Title: Sus scrofa MOB2 MOB kinase activator 2 [A0A5G2RFZ4]

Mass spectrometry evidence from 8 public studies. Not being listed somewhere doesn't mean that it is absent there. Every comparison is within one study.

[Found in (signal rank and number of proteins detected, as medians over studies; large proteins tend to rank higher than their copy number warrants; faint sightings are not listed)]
* pituitary gland	#1900 of 6400 (1 study)
* cerebral cortex	#2400 of 4600 (1 study)
* caudate nucleus	#2700 of 5100 (1 study)
* pancreatic ductal organoids	#3400 of 8300 (1 study)
* lung	#3000 of 4600 (1 study)
* pancreas	#3600 of 6500 (2 studies, 3500 to 3800)
* lung	#4200 of 6100 (1 study)

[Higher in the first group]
* backfat of Ningxiang barrow pigs; 360 days vs 60 days of age: 1.3× (n=3)